== NAPA (Uncharacterized protein), Cavia porcellus ==

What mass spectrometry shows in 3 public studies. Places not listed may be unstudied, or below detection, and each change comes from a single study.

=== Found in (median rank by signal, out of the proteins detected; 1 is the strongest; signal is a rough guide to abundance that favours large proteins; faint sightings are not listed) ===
retina: no. 340 of 6600 (1 study)
choroid: no. 590 of 6700 (1 study)
sclera: no. 840 of 6100 (1 study)
cochlea: no. 630 of 1300 (1 study)

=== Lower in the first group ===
aortic constriction plus isoproterenol heart failure vs sham control [left ventricle free wall of guinea pig hearts]: 1.4x (n=4)